Title: Glycine max CG-3 (Beta-conglycinin alpha subunit 1)

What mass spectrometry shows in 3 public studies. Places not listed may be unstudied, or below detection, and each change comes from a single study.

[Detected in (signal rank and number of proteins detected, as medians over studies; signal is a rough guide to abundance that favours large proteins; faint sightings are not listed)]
- seed  #1 of 98 (1 study)
- tofu  #5 of 1300 (1 study)

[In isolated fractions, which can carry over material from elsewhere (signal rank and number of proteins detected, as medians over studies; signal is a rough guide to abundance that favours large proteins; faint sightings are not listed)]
- seed, protein isolate  #1 of 220 (1 study)